**SLC4A1 (Anion exchange protein) in Equus caballus**

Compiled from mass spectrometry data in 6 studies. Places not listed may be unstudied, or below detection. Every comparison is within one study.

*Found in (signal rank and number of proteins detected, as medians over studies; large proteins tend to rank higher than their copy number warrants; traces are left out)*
- deep digital flexor tendon: rank 240 of 3900 (1 study)
- dental pulp: rank 140 of 880 (1 study)
- superficial digital flexor tendon: rank 460 of 4600 (1 study)
- right ventricle: rank 490 of 4600 (1 study)
- common digital extensor tendon: rank 540 of 3800 (1 study)
- right atrium: rank 670 of 3900 (2 studies, 380 to 960)
- left ventricle: rank 780 of 3600 (2 studies, 410 to 1100)
- left atrium: rank 750 of 3100 (3 studies, 410 to 780)
- endometrium: rank 870 of 2000 (1 study)

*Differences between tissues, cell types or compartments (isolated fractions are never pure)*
- Equus caballus; deep digital flexor tendon vs common digital extensor tendon: 2.6× higher (n=19)